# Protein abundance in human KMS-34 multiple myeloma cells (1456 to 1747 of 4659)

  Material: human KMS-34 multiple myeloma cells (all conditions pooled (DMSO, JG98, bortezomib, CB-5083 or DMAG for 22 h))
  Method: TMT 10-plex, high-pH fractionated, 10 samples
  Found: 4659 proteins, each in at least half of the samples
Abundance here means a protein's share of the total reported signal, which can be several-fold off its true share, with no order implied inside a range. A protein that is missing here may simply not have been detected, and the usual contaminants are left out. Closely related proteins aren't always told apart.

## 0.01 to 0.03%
  AASDHPPT
  ACTR1A
  ADH5
  ADSS2
  AGA
  AHCTF1
  AIMP2
  ALG5
  AMPD2
  ANXA4
  AP2M1
  AP3B1
  AP3D1
  APMAP
  APOL2
  APP
  APPL1
  ARFGAP1
  ARHGAP1
  ARHGEF1
  ARPC5L
  ATAD1
  ATG3
  ATP5ME
  ATP5MF
  ATP6V0A1
  ATXN10
  ATXN2
  B2M
  BAZ2A
  BICD2
  BOP1
  BPTF
  BRD4
  BRIX1
  C19orf53
  C9orf78
  CA2
  CAPNS1
  CARHSP1
  CASP3
  CASP8
  CBX1
  CCDC6
  CCDC71L
  CD44
  CDK11B/CDK11A
  CDK9
  CDKN2C
  CEBPZ
  CENPF
  CHID1
  CHMP2B
  CHMP4A
  CLPB
  CLU
  CMPK1
  COMTD1
  COX5B
  CPSF2
  CPSF7
  CPT1A
  CPT2
  CRKL
  CUL3
  CWF19L1
  DCAF13
  DDX54
  DIDO1
  DNAJB12
  DNAJC11
  DNASE2
  DPF2
  DRG1
  DRG2
  ECI1
  EIF2B1
  ELOA
  EML2
  EPB41L2
  ERAL1
  EXOSC10
  FAM114A2
  FDFT1
  FDPS
  FMR1
  GALM
  GATAD2B
  GATM
  GET3
  GGA1
  GNB2
  GNG5
  GNS
  GOLIM4
  GPHN
  GPKOW
  GPS1
  GRSF1
  GSTM2
  GUK1
  GUSB
  HAGH
  HARS1
  HAT1
  HCCS
  HEBP1
  HGH1
  HINT2
  HMGB3
  HMOX2
  HSDL2
  IGBP1
  IKBKG
  ILF2
  ISCU
  IST1
  IWS1
  JPT2
  KDM1A
  KDM2A
  KIF21B
  KIFC1
  KLC2
  KYAT3
  LEMD3
  LIMD1
  LIN7C
  LSG1
  LSM6
  LUC7L3
  M6PR
  MAN2A1
  MAP2K2
  MARCKSL1
  MBD2
  MBNL1/MBNL2
  MCMBP
  MECR
  MICAL1
  MICOS13
  MPST
  MRPL13
  MRPL45
  MRPL50
  MRPS35
  MRRF
  MSI2
  MT-ATP8
  MTCH2
  NADK2
  NAPG
  NCBP2
  NDUFAF4
  NDUFB1
  NDUFB7
  NDUFS2
  NDUFS4
  NDUFS5
  NELFE
  NIFK
  NIPSNAP1
  NOL10
  NOSIP
  NRAS
  NSDHL
  NT5C3A
  NUCKS1
  NUDCD1
  NUDT2
  NUP133
  NUP35
  NUP54
  NUSAP1
  NXF1
  OGT
  OSTF1
  PAFAH1B3
  PCM1
  PDS5A
  PEG10
  PELO
  PEX19
  PFDN4
  PGM3
  PGRMC2
  PHF5A
  PIN1
  PLEKHO2
  PM20D2
  POLR1C
  POLR1E
  POLR2C
  POLRMT
  POR
  PPA2
  PPAT
  PPIH
  PPP2R2A
  PPP6C
  PPT1
  PQBP1
  PRKAA1
  PRP4K
  PRPS1
  PRPSAP2
  PSMA4
  PSMB4
  PSMB8
  PTK2B
  PTPN7
  RAB3GAP2
  RAB5B
  RAC1
  RASA4/RASA4B
  RAVER1
  RBBP6
  RBM12B
  RBM26
  RC3H1
  REXO2
  REXO4
  RHOG
  RIF1
  RMDN3
  RNASEH2A
  RNF40
  RPRD1B
  RRP1
  RRP7A
  SAFB2
  SARS2
  SCAF11
  SDF2
  SDSL
  SEC13
  SEC24C
  SELENOF
  SESN2
  SF3B6
  SH3GLB1
  SLC1A4
  SLC25A10
  SLC25A12
  SLC25A22
  SMARCD2
  SNRPA1
  SNRPB2
  SNX12
  SNX18
  SNX6
  SRGAP2/SRGAP2B/SRGAP2C
  SRGN
  SRP19
  SRPK1
  SRPK2
  SSR1
  STAU2
  STBD1
  STX7
  STXBP2
  STXBP3
  SYMPK
  SYNE1
  TBL1XR1
  THYN1
  TLN2
  TM9SF2
  TMEM209
  TOMM40
  TOMM5
  TRA2A
  TRIR
  TSC22D4
  TSG101
  UBE3A
  UGP2
  UTP18
  VAT1
  VCPIP1
  VTA1
  WASF2
  WDR3
  WDR46
  XPO5
  XRCC1
  XRN1
  YKT6
  YLPM1
  YME1L1
  YTHDF2
  ZC3H18